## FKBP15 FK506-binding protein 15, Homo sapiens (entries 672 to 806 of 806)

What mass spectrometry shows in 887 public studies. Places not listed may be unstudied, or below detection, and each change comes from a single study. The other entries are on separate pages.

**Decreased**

periprosthetic joint infection vs non-infectious arthroplasty failure [sonicate fluid from arthroplasty components removed at revision surgery from people]: 1.9-fold (n=24)
chronic vs acute stimulation at day 6 [in vitro stimulated primary human T cells]: 1.7-fold (n=3)
Semliki Forest virus infection vs mock [human THP-1 cells]: 2-fold (n=4)
H2O2 (20 min) vs untreated [chromatin fraction of human U2OS cells]: 2-fold (n=4)
H2O2 (60 min) vs untreated [chromatin fraction of human U2OS cells]: 1.8-fold (n=4)

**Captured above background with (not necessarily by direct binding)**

DHX15 pull-down vs control IgG [immunoprecipitates from cultured human cells carrying a control Renilla sgRNA]: 4.1-fold (n=3)
TurboID-TTC5 pull-down vs untagged cells, both DMSO [streptavidin pull-downs of biotinylated proteins from human Flp-In T-REx HEK293 cells]: 5.9-fold (n=2)
DOR-APEX2 pull-down vs cytoplasmic GFP-APEX2 pull-down, both with non-targeting siRNA [streptavidin pull-downs of APEX2-biotinylated proteins from human HEK293 Flp-In cells]: 2.8-fold (n=3)
TurboID-TMEM192 vs cytosolic TurboID-NES, both after starvation and replenishment [streptavidin pull-downs of biotinylated proteins from human Flp-In T-REx 293 cells expressing TurboID fusions]: 2.4-fold (n=3)
endosome APEX2 (2xFYVE) vs cytosolic APEX2 (NES) [streptavidin pull-downs of APEX2-biotinylated proteins from human HEK293T cells]: 2.2-fold (n=3)
lysosomal APEX2 (LAMP1) vs cytosolic APEX2 (NES) [streptavidin pull-downs of APEX2-biotinylated proteins from human HEK293T cells]: 3.1-fold (n=3)
late endosome/lysosome APEX2 (LAMTOR1) vs cytosolic APEX2 (NES) [streptavidin pull-downs of APEX2-biotinylated proteins from human HEK293T cells]: 2.5-fold (n=3)
wild-type ZFP36L1-APEX2 pull-down vs GFP-APEX2 control [streptavidin pull-downs of APEX2-labelled proteins from human HEK293T cells expressing APEX2 fusion constructs]: 2.2-fold (n=3)
TOMM22-FLAG pull-down vs empty vector pull-down [anti-FLAG pull-downs from mitochondria of human HEK293T cells]: 2.1-fold (n=4)
NUDT5 Y74F-3xFlag pull-down vs untagged control pull-down [anti-FLAG pull-downs from human HEK293T cells]: 2-fold (n=3, technical repeats)
anti-DCAF1 pull-down vs IgG pull-down, VPR08 (300)-treated cells [immunoprecipitates from human JJN3 myeloma cells]: 2.2-fold (n=3)
Kv1.3-TurboID fusion pull-down vs non-TurboID control pull-down [streptavidin pull-downs of biotinylated proteins from human Jurkat T cells]: quantified only in Kv1.3-TurboID (n=3)
UltraID-MALT1 wild type vs UltraID-P2A-MALT1 control [streptavidin pull-downs of biotin-labelled proteins from MALT1-knockout Jurkat cells reconstituted with UltraID constructs]: quantified only in UltraID-MALT1 wt (n=3)
IFNAR1-TurboID vs Lyn11-GFP-TurboID, no IFN-α2 [streptavidin pull-downs of biotinylated proteins from human MRC-5/hTERT lung fibroblasts expressing TurboID fusions]: 17-fold (n=2)
IFNAR1-TurboID vs Lyn11-GFP-TurboID, both with IFN-α2 for 20 min [streptavidin pull-downs of biotinylated proteins from human MRC-5/hTERT lung fibroblasts expressing TurboID fusions]: 27-fold (n=3)
IFNAR1-TurboID vs Lyn11-GFP-TurboID, both with IFN-α2 for 60 min [streptavidin pull-downs of biotinylated proteins from human MRC-5/hTERT lung fibroblasts expressing TurboID fusions]: 32-fold (n=3)
IFNAR2-TurboID vs Lyn11-GFP-TurboID, no IFN-α2 [streptavidin pull-downs of biotinylated proteins from human MRC-5/hTERT lung fibroblasts expressing TurboID fusions]: 17-fold (n=3); this study has 4 more such comparisons
BirA-KINDLIN3 vs wild type, both with biotin [streptavidin pull-downs from human NB4 promyelocytic leukemia cells differentiated with ATRA for 7 days]: 8.8-fold (n=3)
BirA-KINDLIN3 vs wild type, both without added biotin [streptavidin pull-downs from human NB4 promyelocytic leukemia cells differentiated with ATRA for 7 days]: 3.7-fold (n=3)

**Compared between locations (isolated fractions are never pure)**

immune-enriched vs tumor-enriched cellular neighborhood [archival FFPE triple-negative breast cancer tissue, laser-microdissected cellular neighborhoods]: 1.8-fold higher (n=4)
nucleus vs cytosol, resting cells [Homo sapiens CD4+ T cells]: 2.5-fold lower (n=3)
nucleus vs cytoplasm in mock-infected cells [Homo sapiens cultured cells]: 12-fold higher (n=4)
fibroblasts vs iPSCs [Homo sapiens]: 2.4-fold higher (n=3)
foreskin fibroblasts vs H9 embryonic stem cells [Homo sapiens]: 1.8-fold higher (n=3)
foreskin fibroblasts vs HS980 embryonic stem cells [Homo sapiens]: 2.1-fold higher (n=3)
HCT116 vs HCT15 cells, both with BSA vehicle [Homo sapiens]: 1.7-fold lower (n=6)
microsomes vs cell lysate [human HEK293T cells expressing cleavable epitope-tagged REEP5]: 2-fold lower (n=3)
microsomes vs cell lysate [human HEK293T cells expressing cleavable epitope-tagged SEC61b]: 1.7-fold lower (n=3)
HT-29 cells vs iPSCs [Homo sapiens]: 1.3-fold higher (n=3)
HUVECs vs iPSCs [Homo sapiens]: 3.6-fold higher (n=3)
low-density vs normal-density neutrophils, both from G-CSF-treated donors [Homo sapiens]: 2.4-fold lower (n=6)
monocytes vs CD8+ T cells [Homo sapiens]: 7-fold higher (n=4)
RKO cells vs iPSCs [Homo sapiens]: 1.9-fold higher (n=3)

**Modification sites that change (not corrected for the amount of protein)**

S1012 phosphorylation (Q5T1M5): 30 min anti-IgM stimulation vs unstimulated, both with DMSO solvent [human BL-2 Burkitt lymphoma cells]: 1.3-fold higher (n=2)
S1012 phosphorylation (Q5T1M5): rapamycin vs DMSO, both with anti-IgM [human BL-2 Burkitt lymphoma cells]: 1.6-fold lower (n=2)
S1012 phosphorylation (Q5T1M5): 10% serum (10 min) vs untreated [human cardiac myocytes (HCM) in culture]: 1.5-fold higher (n=4)
S1012 phosphorylation (Q5T1M5): 10% serum (10 min) vs untreated [human DLD-1 cells]: 2-fold higher (n=4)
S1024 phosphorylation (Q5T1M5): 10% serum (10 min) vs untreated [human HaCaT cells]: 4.4-fold higher (n=4)
S1024 phosphorylation (Q5T1M5): Salmonella infection (30 min) vs uninfected [human HCT116 cells]: 4.4-fold higher (n=3)
S1024 phosphorylation (Q5T1M5): Salmonella infection (2 h) vs uninfected [human HCT116 cells]: 2.4-fold higher (n=3)
S1024 phosphorylation (Q5T1M5): Salmonella infection for 2 h vs 30 min [human HCT116 cells]: 1.9-fold lower (n=3)
S1024 phosphorylation (Q5T1M5): lipid-tethered Siglec-9 glycopolypeptide vs vehicle, both with LPS for 5 min [CMAS knockout THP-1 macrophages stimulated with LPS]: 2.1-fold higher (n=3)
S1053 phosphorylation (Q5T1M5): 10% serum (10 min) vs untreated [human ML-1 cells]: 6.5-fold higher (n=4)
S1097 phosphorylation (Q5T1M5): CRP-XL (10 µg/ml, 5 min) vs resting [washed blood platelets from healthy adult volunteers]: 1.7-fold lower (n=5)
S1097 phosphorylation (Q5T1M5): FGF4 (1 h) vs untreated [human MCF-7 breast cancer cells]: 3-fold higher (n=3)
S1100 phosphorylation (Q5T1M5): cisplatin for 24 h vs untreated, V5-CT45 cells [human OVCAR5 ovarian cancer cells]: quantified only in CT45 cisplatin 24h (n=4)
S1114 phosphorylation (Q5T1M5): MRTX1257 (24 h) vs DMSO [human NCI-H358 lung cancer cells]: 1.6-fold higher (n=4)
S1114 phosphorylation (Q5T1M5): 10% serum (10 min) vs untreated [human HaCaT cells]: 1.6-fold lower (n=4)
S1114 phosphorylation (Q5T1M5): USP7 inhibitor (2 h) vs untreated [human retinal pigment epithelial cells]: 1.5-fold higher (n=3)
S1114 phosphorylation (Q5T1M5): okadaic acid vs untreated [human retinal pigment epithelial cells]: 2.8-fold lower (n=3)
S1114 phosphorylation (Q5T1M5): DYRK1B-SFB overexpression (doxycycline, 36 h) vs DYRK1B control line [human RPE1 epithelial cells]: 2.8-fold lower (n=2)
S1114 phosphorylation (Q5T1M5): MRTX1257 (24 h) vs DMSO [human SW837 colorectal cancer cells]: 1.3-fold higher (n=4)
S1114 phosphorylation (Q5T1M5): trametinib (1 µM, 2 h) vs DMSO [human WM239a melanoma cells stably expressing BRAF V600E]: 2.2-fold higher (n=4)
S1131 phosphorylation (Q5T1M5): 30 min anti-IgM stimulation vs unstimulated, both with DMSO solvent [human BL-2 Burkitt lymphoma cells]: 1.7-fold lower (n=2)
S1161 phosphorylation (Q5T1M5): MRTX1257 (72 h) vs DMSO [human NCI-H358 lung cancer cells]: 1.7-fold higher (n=4)
S1161 phosphorylation (Q5T1M5): MRTX1257 (24 h) vs DMSO [human MIA PaCa-2 pancreatic cancer cells]: 1.4-fold higher (n=4)
S1161 phosphorylation (Q5T1M5): okadaic acid vs untreated [human retinal pigment epithelial cells]: 2-fold lower (n=3)
S1161 phosphorylation (Q5T1M5): MRTX1257 (24 h) vs DMSO [human SW837 colorectal cancer cells]: 1.5-fold higher (n=4)
S1162 phosphorylation (Q5T1M5): CRP-XL (10 µg/ml, 5 min) vs resting [washed blood platelets from healthy adult volunteers]: 1.5-fold lower (n=5)
S1162 phosphorylation (Q5T1M5): MRTX1257 (24 h) vs DMSO [human NCI-H358 lung cancer cells]: 3.7-fold higher (n=4)
S1162 phosphorylation (Q5T1M5): MRTX1257 (72 h) vs DMSO [human NCI-H358 lung cancer cells]: 1.6-fold higher (n=4)
S1162 phosphorylation (Q5T1M5): 2 µM rosiglitazone vs solvent control [differentiated human SGBS adipocytes at day 12]: 6.7-fold higher (n=4)
S1162 phosphorylation (Q5T1M5): SCF (30 min) vs untreated [human skin-derived mast cells cultured from skin]: 2.4-fold higher (n=3)
S1162 phosphorylation (Q5T1M5): SCF (30 min) vs untreated [human skin-derived mast cells cultured from foreskin tissue]: 2.4-fold higher (n=3)
S1164 phosphorylation (Q5T1M5): hypoxia and glucose deprivation vs normoxia and glucose-replete [human 5637 bladder cancer cells]: 2.2-fold lower (n=3)
S1164 phosphorylation (Q5T1M5): CRP-XL (10 µg/ml, 5 min) vs resting [washed blood platelets from healthy adult volunteers]: 1.4-fold lower (n=5)
S1164 phosphorylation (Q5T1M5): MRTX1257 (24 h) vs DMSO [human NCI-H358 lung cancer cells]: 3.4-fold higher (n=4)
S1164 phosphorylation (Q5T1M5): MRTX1257 (24 h) vs DMSO [human MIA PaCa-2 pancreatic cancer cells]: 1.3-fold higher (n=4)
S1164 phosphorylation (Q5T1M5): M2a (M-CSF, then IL-4 and IL-13) vs M1 (GM-CSF, then LPS and IFN-γ) [primary human monocyte-derived macrophages differentiated in vitro from blood CD14+ monocytes]: 4.2-fold higher (n=4)
S1164 phosphorylation (Q5T1M5): cisplatin for 24 h vs untreated, V5-CT45 cells [human OVCAR5 ovarian cancer cells]: 1.6-fold higher (n=4)
S1164 phosphorylation (Q5T1M5): okadaic acid vs untreated [human retinal pigment epithelial cells]: 2.3-fold lower (n=3)
S1164 phosphorylation (Q5T1M5): 2 µM rosiglitazone vs solvent control [differentiated human SGBS adipocytes at day 12]: 2.5-fold higher (n=4)
S1164 phosphorylation (Q5T1M5): SCF (30 min) vs untreated [human skin-derived mast cells cultured from skin]: 1.6-fold lower (n=3)
S1164 phosphorylation (Q5T1M5): SCF (30 min) vs untreated [human skin-derived mast cells cultured from foreskin tissue]: 1.6-fold lower (n=3)
S1164 phosphorylation (Q5T1M5): additional 10% serum (10 min) vs untreated [human SU-DHL-4 cells]: 21-fold higher (n=4)
S1189 phosphorylation (A0A0A0MT60): lapatinib (24 h) vs DMSO [human OE19 oesophageal adenocarcinoma cells]: 2.1-fold higher (n=3)
S1195 phosphorylation (Q5T1M5): okadaic acid vs untreated [human retinal pigment epithelial cells]: 2.2-fold higher (n=3)
S295 phosphorylation (Q5T1M5): 10% serum (10 min) vs untreated [human HaCaT cells]: 4.3-fold higher (n=4)
S307 phosphorylation (Q5T1M5): 10% serum (10 min) vs untreated [human DLD-1 cells]: 1.6-fold lower (n=4)
S307 phosphorylation (Q5T1M5): 10% serum (10 min) vs untreated [human HaCaT cells]: 3.9-fold lower (n=4)
S307 phosphorylation (Q5T1M5): 10% serum (10 min) vs untreated [human MIA PaCa-2 cells]: 1.8-fold lower (n=4)
S307 phosphorylation (Q5T1M5): 2 µM rosiglitazone vs solvent control [differentiated human SGBS adipocytes at day 12]: 1.5-fold higher (n=4)
S311 phosphorylation (Q5T1M5): 10% serum (10 min) vs untreated [human HaCaT cells]: 1.7-fold lower (n=4)
S311 phosphorylation (Q5T1M5): cisplatin for 24 h vs untreated, V5-CT45 cells [human OVCAR5 ovarian cancer cells]: 1.9-fold lower (n=4)
S311 phosphorylation (Q5T1M5): DYRK1B-SFB overexpression (doxycycline, 36 h) vs DYRK1B control line [human RPE1 epithelial cells]: 1.8-fold higher (n=2)
S311 phosphorylation (Q5T1M5): DYRK1A(WT)-SFB overexpression vs parental [human RPE-1 retinal pigment epithelial cells]: 1.6-fold higher (n=4)
S311 phosphorylation (Q5T1M5): kinase-dead DYRK1A(K188R)-SFB vs wild-type DYRK1A-SFB overexpression [human RPE-1 retinal pigment epithelial cells]: 1.6-fold lower (n=4)
S320 phosphorylation (Q5T1M5): 10% serum (10 min) vs untreated [human MIA PaCa-2 cells]: 4.2-fold lower (n=4)
S320 phosphorylation (Q5T1M5): 10% serum (10 min) vs untreated [human ML-1 cells]: 3.1-fold lower (n=4)
S326 phosphorylation (Q5T1M5): 10% serum (10 min) vs untreated [human cardiac myocytes (HCM) in culture]: 2.1-fold higher (n=4)
S336 phosphorylation (A0A0A0MT60): 10 µM L41 (72 h) vs untreated [human U251 glioblastoma cells]: 3.1-fold lower (n=4)
S336 phosphorylation (A0A0A0MT60): 10 µM ALGERNON (72 h) vs untreated [human U251 glioblastoma cells]: 2.9-fold lower (n=4)
S346 phosphorylation (Q5T1M5): HBSS starvation (1 h) vs fed DMEM [human A549 cells]: 2.4-fold lower (n=6)
S346 phosphorylation (Q5T1M5): 10% serum (10 min) vs untreated [human cardiac myocytes (HCM) in culture]: 1.6-fold higher (n=4)
S346 phosphorylation (Q5T1M5): 10% serum (10 min) vs untreated [human DLD-1 cells]: 1.7-fold higher (n=4)
S346 phosphorylation (Q5T1M5): MRTX1257 (24 h) vs DMSO [human NCI-H358 lung cancer cells]: 1.5-fold lower (n=4)
S346 phosphorylation (Q5T1M5): 10% serum (10 min) vs untreated [human HaCaT cells]: 3.3-fold higher (n=4)
S346 phosphorylation (Q5T1M5): Salmonella infection (30 min) vs uninfected [human HCT116 cells]: 1.8-fold higher (n=3)
S346 phosphorylation (Q5T1M5): 10% serum (10 min) vs untreated [human HepG2 cells]: 1.9-fold higher (n=4)
S346 phosphorylation (Q5T1M5): 10% serum (10 min) vs untreated [human MIA PaCa-2 cells]: 2.2-fold higher (n=4)
S346 phosphorylation (Q5T1M5): 10% serum (10 min) vs untreated [human ML-1 cells]: 1.7-fold higher (n=4)
S346 phosphorylation (Q5T1M5): cisplatin for 24 h vs untreated, V5-CT45 cells [human OVCAR5 ovarian cancer cells]: 1.8-fold lower (n=4)
S346 phosphorylation (Q5T1M5): okadaic acid vs untreated [human retinal pigment epithelial cells]: 1.5-fold higher (n=3)
S346 phosphorylation (Q5T1M5): SCF (8 min) vs untreated [human skin-derived mast cells cultured from skin]: quantified only in SCF 8 min (n=3)
S348 phosphorylation (Q5T1M5): CRP-XL (10 µg/ml, 5 min) vs resting [washed blood platelets from healthy adult volunteers]: 3.2-fold higher (n=5)
S348 phosphorylation (Q5T1M5): 14H SGK inhibitor vs DMSO, both with IGF1 [human HEK293 cells]: 2.1-fold lower (n=3)
S351 phosphorylation (A0A0A0MT60): 10 µM L41 (72 h) vs untreated [human U251 glioblastoma cells]: 1.9-fold lower (n=4)
S356 phosphorylation (Q5T1M5): HBSS starvation (1 h) vs fed DMEM [human A549 cells]: 1.9-fold lower (n=6)
S356 phosphorylation (Q5T1M5): CRP-XL (10 µg/ml, 5 min) vs resting [washed blood platelets from healthy adult volunteers]: 1.4-fold higher (n=5)
S356 phosphorylation (Q5T1M5): MRTX1257 (24 h) vs DMSO [human MIA PaCa-2 pancreatic cancer cells]: 1.7-fold lower (n=4)
S356 phosphorylation (Q5T1M5): vvDD-IL2 vaccinia virus infection vs mock [human PANC-1 pancreatic carcinoma cells]: 1.6-fold lower (n=4)
S356 phosphorylation (Q5T1M5): DYRK1B-SFB overexpression (doxycycline, 36 h) vs DYRK1B control line [human RPE1 epithelial cells]: 1.3-fold lower (n=2)
S619 phosphorylation (Q5T1M5): 30 min anti-IgM stimulation vs unstimulated, both with DMSO solvent [human BL-2 Burkitt lymphoma cells]: 2.3-fold higher (n=2)
S619 phosphorylation (Q5T1M5): 10% serum (10 min) vs untreated [human HaCaT cells]: 5.5-fold higher (n=4)
S619 phosphorylation (Q5T1M5): glucagon vs vehicle [human hepatocellular carcinoma cells, phosphopeptide-enriched]: quantified only in glucagon (n=4)
S619 phosphorylation (Q5T1M5): 10% serum (10 min) vs untreated [human ML-1 cells]: 1.7-fold higher (n=4)
S956 phosphorylation (Q5T1M5): activation for 6 h vs unstimulated [human Jurkat T cells]: 2.5-fold higher (n=3)
S956 phosphorylation (Q5T1M5): activation for 18 h vs unstimulated [human Jurkat T cells]: 2.2-fold higher (n=3)
S956 phosphorylation (Q5T1M5): differentiated adipocytes (solvent) vs preadipocytes [differentiated human SGBS adipocytes at day 12 vs human SGBS preadipocytes]: 2.4-fold lower (n=4)
S962 phosphorylation (Q5T1M5): vvDD-IL2 vaccinia virus infection vs mock [human PANC-1 pancreatic carcinoma cells]: 1.9-fold higher (n=4)
S979 phosphorylation (Q5T1M5): hypoxia and glucose deprivation vs normoxia and glucose-replete [human 5637 bladder cancer cells]: 2.4-fold higher (n=3)
S979 phosphorylation (Q5T1M5): 2 µM rosiglitazone vs solvent control [differentiated human SGBS adipocytes at day 12]: 3.9-fold higher (n=4)
S984 phosphorylation (Q5T1M5): 2 µM rosiglitazone vs solvent control [differentiated human SGBS adipocytes at day 12]: 3.4-fold higher (n=4)
T1099 and/or S1114 phosphorylation (Q5T1M5): 2 µM rosiglitazone vs solvent control [differentiated human SGBS adipocytes at day 12]: 1.6-fold higher (n=4)
T1146 phosphorylation (Q5T1M5): 10% serum (10 min) vs untreated [human ML-1 cells]: 8.5-fold higher (n=4)
T1203 phosphorylation (Q5T1M5): CRP-XL (10 µg/ml, 5 min) vs resting [washed blood platelets from healthy adult volunteers]: 1.8-fold higher (n=5)
T1203 phosphorylation (Q5T1M5): trametinib (1 µM, 2 h) vs DMSO [human WM239a melanoma cells stably expressing BRAF V600E]: 3.2-fold lower (n=4)
T61 phosphorylation (Q5T1M5): vvDD-IL2 vaccinia virus infection vs mock [human PANC-1 pancreatic carcinoma cells]: 2-fold lower (n=4)
Y605 phosphotyrosine (Q5T1M5): pirtobrutinib vs DMSO in wild-type BTK cells [human TMD8 lymphoma cells expressing BTK]: 1.7-fold lower (n=2)
Y605 phosphotyrosine (Q5T1M5): pirtobrutinib vs DMSO in BTK L528W cells [human TMD8 lymphoma cells expressing BTK]: 2.6-fold lower (n=3)